MME – Neprilysin, Bos taurus [E1BPL8]

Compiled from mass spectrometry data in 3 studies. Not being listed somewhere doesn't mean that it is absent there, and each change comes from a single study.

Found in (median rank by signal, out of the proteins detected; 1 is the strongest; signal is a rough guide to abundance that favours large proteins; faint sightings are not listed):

kidney | rank 91 of 5200 (1 study)

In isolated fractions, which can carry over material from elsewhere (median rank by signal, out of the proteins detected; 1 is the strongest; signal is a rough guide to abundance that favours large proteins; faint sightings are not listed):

seminal plasma, extracellular vesicles | rank 99 of 1800 (1 study)
uterine fluid, extracellular vesicles | rank 190 of 1200 (1 study)